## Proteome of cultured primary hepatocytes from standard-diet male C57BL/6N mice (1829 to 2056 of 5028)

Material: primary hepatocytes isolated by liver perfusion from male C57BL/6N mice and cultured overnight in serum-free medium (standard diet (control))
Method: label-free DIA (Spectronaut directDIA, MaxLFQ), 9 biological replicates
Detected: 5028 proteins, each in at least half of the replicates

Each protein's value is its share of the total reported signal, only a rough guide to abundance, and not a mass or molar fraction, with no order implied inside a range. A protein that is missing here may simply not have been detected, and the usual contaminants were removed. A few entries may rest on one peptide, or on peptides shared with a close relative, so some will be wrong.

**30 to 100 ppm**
Alanyl-tRNA editing protein Aarsd1 (Aarsd1); ATP-binding cassette sub-family A member 6 (Abca6); Phosphatidylcholine translocator ABCB4 (Abcb4); Monoacylglycerol lipase ABHD6 (Abhd6); Costars family protein ABRACL (Abracl); Acetyl-CoA carboxylase 2 (Acacb); Acyl-coenzyme A thioesterase 1 (Acot1); Acireductone dioxygenase (Adi1); Kynurenine formamidase (Afmid); Aldo-keto reductase family 1 member B1 (Akr1b1); E3 ubiquitin-protein ligase AMFR (Amfr); Apoptosis inhibitor 5 (Api5).
Aquaporin-9 (Aqp9); Arfaptin-1 (Arfip1); Armadillo repeat-containing protein 1 (Armc1); Atlastin-2 (Atl2); Endoplasmic reticulum transmembrane helix translocase (Atp13a1); V-type proton ATPase subunit E 1 (Atp6v1e1); Beta-1,4 N-acetylgalactosaminyltransferase 1 (B4galnt1); Large proline-rich protein BAG6 (Bag6); Bcl-2-like protein 1 (Bcl2l1); Bcl-2-like protein 13 (Bcl2l13); BolA-like protein 1 (Bola1); Bone marrow stromal antigen 2 (Bst2).
Complement component C8 gamma chain (C8g); Calumenin (Calu); Calcium-regulated heat stable protein 1 (Carhsp1); Caspase-3 (Casp3); Coiled-coil domain-containing protein 22 (Ccdc22); Coiled-coil domain-containing protein 25 (Ccdc25); CDP-diacylglycerol--inositol 3-phosphatidyltransferase (Cdipt); Clathrin interactor 1 (Clint1); Cobl-like 1 (Cobll1); Collagen alpha-1(IX) chain (Col9a1); COMM domain-containing protein 2 (Commd2); COP9 signalosome complex subunit 2 (Cops2).
Ubiquinone biosynthesis O-methyltransferase, mitochondrial (Coq3); NADPH-dependent 3-demethoxyubiquinone 3-hydroxylase, mitochondrial (Coq7); Cleavage and polyadenylation specificity factor subunit 6 (Cpsf6); Crk-like protein (Crkl); Procathepsin L (Ctsl); Cullin-1 (Cul1); Cullin-2 (Cul2); Small ribosomal subunit protein mS29 (Dap3); Drebrin-like protein (Dbnl); DEP domain-containing mTOR-interacting protein (Deptor); Disks large homolog 1 (Dlg1); Mitochondrial import inner membrane translocase subunit TIM14 (Dnajc19).
Eukaryotic translation elongation factor 1 epsilon-1 (Eef1e1); Elongation factor-like GTPase 1 (Efl1); Very long chain fatty acid elongase 5 (Elovl5); ER membrane protein complex subunit 3 (Emc3); Protein 4.1 (Epb41); Epsin-1 (Epn1); Ethanolamine-phosphate phospho-lyase (Etnppl); Fatty acid desaturase 6 (Fads6); F-box only protein 22 (Fbxo22); Peptidyl-prolyl cis-trans isomerase FKBP8 (Fkbp8); Galactose-1-phosphate uridylyltransferase (Galt); Glyceraldehyde-3-phosphate dehydrogenase (Gapdhrt).
Growth arrest-specific protein 2 (Gas2); Vitamin K-dependent gamma-carboxylase (Ggcx); Glycolipid transfer protein domain-containing protein 2 (Gltpd2); Glia maturation factor beta (Gmfb); Guanine nucleotide-binding protein G(i) subunit alpha-3 (Gnai3); N-acetylglucosamine-6-sulfatase (Gns); Golgi reassembly-stacking protein 2 (Gorasp2); COP9 signalosome complex subunit 1 (Gps1); Interferon-induced very large GTPase 1 (Gvin1); H-2 class I histocompatibility antigen, D-37 alpha chain (H2-T23); Histone deacetylase 2 (Hdac2); Heparan-alpha-glucosaminide N-acetyltransferase (Hgsnat).
Huntingtin-interacting protein 1-related protein (Hip1r); High mobility group protein HMG-I/HMG-Y (Hmga1); Histamine N-methyltransferase (Hnmt); Heterogeneous nuclear ribonucleoprotein A0 (Hnrnpa0); 3 beta-hydroxysteroid dehydrogenase type 7 (Hsd3b7); Interferon inducible GTPase 1C (Iigp1c); Importin-4 (Ipo4); Interferon regulatory factor 3 (Irf3); IST1 homolog (Ist1); Jupiter microtubule associated homolog 2 (Jpt2); Kinesin-1 heavy chain (Kif5b); Importin subunit alpha-4 (Kpna3).
Trans-L-3-hydroxyproline dehydratase (L3hypdh); La-related protein 4 (Larp4); Delta(14)-sterol reductase LBR (Lbr); LIM domain and actin-binding protein 1 (Lima1); Prolow-density lipoprotein receptor-related protein 1 (Lrp1); Leucine-rich repeat-containing protein 47 (Lrrc47); Protein LSM12 (Lsm12); Lanosterol synthase (Lss); Cation-dependent mannose-6-phosphate receptor (M6pr); Dolichyl-diphosphooligosaccharide--protein glycosyltransferase subunit MAGT1 (Magt1); Mannosyl-oligosaccharide 1,2-alpha-mannosidase IA (Man1a1); Mitogen-activated protein kinase 1 (Mapk1).
E3 ubiquitin-protein ligase MARCHF5 (Marchf5); Calcium uniporter protein, mitochondrial (Mcu); MOB kinase activator 1B (Mob1b); Large ribosomal subunit protein bL12m (Mrpl12); Large ribosomal subunit protein uL13m (Mrpl13); Large ribosomal subunit protein uL15m (Mrpl15); Large ribosomal subunit protein bL32m (Mrpl32); Large ribosomal subunit protein mL37 (Mrpl37); Large ribosomal subunit protein mL39 (Mrpl39); Large ribosomal subunit protein mL40 (Mrpl40); Large ribosomal subunit protein mL49 (Mrpl49); Large ribosomal subunit protein mL53 (Mrpl53).
Large ribosomal subunit protein bL9m (Mrpl9); Small ribosomal subunit protein mS27 (Mrps27); Small ribosomal subunit protein uS7m (Mrps7); Small ribosomal subunit protein uS9m (Mrps9); Ribosome-recycling factor, mitochondrial (Mrrf); Cytochrome b (Mt-Cyb); Myosin, light chain 12A, regulatory, non-sarcomeric (Myl12a); Unconventional myosin-Ie (Myo1e); N-alpha-acetyltransferase 50 (Naa50); N-acetylated-alpha-linked acidic dipeptidase 2 (Naalad2); NEDD8-activating enzyme E1 regulatory subunit (Nae1); N-acetyl-D-glucosamine kinase (Nagk).
Nucleosome assembly protein 1-like 4 (Nap1l4); Gamma-soluble NSF attachment protein (Napg); NADH dehydrogenase [ubiquinone] 1 alpha subcomplex assembly factor 2 (Ndufaf2); Sialidase-1 (Neu1); Nuclear factor 1 C-type (Nfic); NFU1 iron-sulfur cluster scaffold homolog, mitochondrial (Nfu1); Glioblastoma amplified sequence (Nipsnap2); N-myc-interactor (Nmi); NPC intracellular cholesterol transporter 1 (Npc1); Nardilysin (Nrdc); Vesicle-fusing ATPase (Nsf); NudC domain-containing protein 2 (Nudcd2).
NAD-capped RNA hydrolase NUDT12 (Nudt12); Optic atrophy 3 protein homolog (Opa3); Mitochondrial import inner membrane translocase subunit TIM16 (Pam16); Membrane progesterone receptor epsilon (Paqr9); PRKC apoptosis WT1 regulator protein (Pawr); Programmed cell death protein 5 (Pdcd5); [Pyruvate dehydrogenase (acetyl-transferring)] kinase isozyme 1, mitochondrial (Pdk1); Phosphoribosylformylglycinamidine synthase (Pfas); Pyroglutamyl-peptidase 1 (Pgpep1); Phosphoinositide 3-kinase adapter protein 1 (Pik3ap1); Peptidyl-prolyl cis-trans isomerase NIMA-interacting 4 (Pin4); Phosphatidylinositol transfer protein alpha isoform (Pitpna).
Phosphatidylinositol transfer protein beta isoform (Pitpnb); 1-phosphatidylinositol 4,5-bisphosphate phosphodiesterase eta-1 (Plch1); Plasminogen (Plg); Pyridoxine-5'-phosphate oxidase (Pnpo); DNA-directed RNA polymerase II subunit RPB2 (Polr2b); Amidophosphoribosyltransferase (Ppat); Protein phosphatase 1B (Ppm1b); Protein phosphatase methylesterase 1 (Ppme1); Serine/threonine-protein phosphatase 2A 65 kDa regulatory subunit A beta isoform (Ppp2r1b); Lysosomal thioesterase PPT2 (Ppt2); 5'-AMP-activated protein kinase subunit gamma-1 (Prkag1); Exopolyphosphatase PRUNE1 (Prune1).
Phosphoserine phosphatase (Psph); Transcriptional regulator protein Pur-beta (Purb); Partner of Y14 and mago (Pym1); Uncharacterized protein C2orf72 homolog (Q9CYS6); Ras-related protein Rab-21 (Rab21); Ras-related protein Rab-5A (Rab5a); Ras-related protein Rab-8A (Rab8a); RNA-binding protein 3 (Rbm3); Transforming protein RhoA (Rhoa); E3 ubiquitin-protein ligase RNF213 (Rnf213); Ras-related GTP-binding protein A (Rraga); Reticulon-3 (Rtn3).
Protein S100-A10 (S100a10); Protein strawberry notch homolog 1 (Sbno1); Protein adenylyltransferase SelO, mitochondrial (Selenoo); Alpha-1-antitrypsin 1-2 (Serpina1b); Plasma protease C1 inhibitor (Serping1); Splicing factor 3B subunit 1 (Sf3b1); Sideroflexin-5 (Sfxn5); SH3 domain-binding glutamic acid-rich-like protein 2 (Sh3bgrl2); Shootin-1 (Shtn1); Monocarboxylate transporter 1 (Slc16a1); Sulfate anion transporter 1 (Slc26a1); High affinity copper uptake protein 1 (Slc31a1).
Electrogenic sodium bicarbonate cotransporter 1 (Slc4a4); Sodium- and chloride-dependent betaine transporter (Slc6a12); Sodium- and chloride-dependent GABA transporter 2 (Slc6a13); Synaptosomal-associated protein 47 (Snap47); U2 small nuclear ribonucleoprotein A' (Snrpa1); Beta-2-syntrophin (Sntb2); Sorting nexin-4 (Snx4); Serine/arginine repetitive matrix protein 2 (Srrm2); Serine/arginine-rich splicing factor 5 (Srsf5); RNA polymerase II subunit A C-terminal domain phosphatase SSU72 (Ssu72); CMP-N-acetylneuraminate-beta-galactosamide-alpha-2,3-sialyltransferase 1 (St3gal1); Activated RNA polymerase II transcriptional coactivator p15 (Sub1).
Succinyl-CoA:glutarate CoA-transferase (Sugct); Small ubiquitin-related modifier 2 (Sumo2); TBC1 domain family member 15 (Tbc1d15); Tubulin-folding cofactor B (Tbcb); L-threonine aldolase (Tha1); Thrombospondin-1 (Thbs1); Acyl-coenzyme A thioesterase THEM4 (Them4); Mitochondrial import inner membrane translocase subunit Tim21 (Timm21); Transmembrane protein 254 (Tmem254); Dolichyl-diphosphooligosaccharide--protein glycosyltransferase subunit TMEM258 (Tmem258); Toll-interacting protein (Tollip); Torsin-1A-interacting protein 2 (Tor1aip2).
Tumor protein D52 (Tpd52); Translocating chain-associated membrane protein 1 (Tram1); Trafficking protein particle complex subunit 5 (Trappc5); CCA tRNA nucleotidyltransferase 1, mitochondrial (Trnt1); Tumor susceptibility gene 101 protein (Tsg101); Pre-rRNA-processing protein TSR1 homolog (Tsr1); Tubulin--tyrosine ligase-like protein 12 (Ttll12); Golgi apparatus membrane protein TVP23 homolog B (Tvp23b); Thioredoxin (Txn); Thioredoxin domain-containing protein 15 (Txndc15); Ubiquitin/ISG15-conjugating enzyme E2 L6 (Ube2l6); UBX domain-containing protein 4 (Ubxn4).
Ubiquitin carboxyl-terminal hydrolase isozyme L5 (Uchl5); Ufm1-specific protease 2 (Ufsp2); Ubiquitin carboxyl-terminal hydrolase 4 (Usp4); Ubiquitin carboxyl-terminal hydrolase 47 (Usp47); Ubiquitin carboxyl-terminal hydrolase 7 (Usp7); Vesicle-associated membrane protein 8 (Vamp8); Vitamin K epoxide reductase complex subunit 1-like protein 1 (Vkorc1l1); Vacuolar protein sorting-associated protein 26B (Vps26b); Tyrosine--tRNA ligase, mitochondrial (Yars2); Synaptobrevin homolog YKT6 (Ykt6); Zc3hav1; BUB3-interacting and GLEBS motif-containing protein ZNF207 (Znf207).